# PHD finger protein 3 (PHF3) in Chlorocebus sabaeus

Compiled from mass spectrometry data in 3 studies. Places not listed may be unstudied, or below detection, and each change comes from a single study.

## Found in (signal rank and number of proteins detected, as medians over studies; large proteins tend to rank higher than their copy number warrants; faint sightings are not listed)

- Vero E6 cells; no. 1700 of 5100 (2 studies, 1400 to 2100)
- Vero E6 cells (Chlorocebus sabaeus with Severe acute respiratory syndrome coronavirus 2); no. 2000 of 5200 (2 studies, 1600 to 2400)
- COS-7 cells; no. 3200 of 7900 (1 study)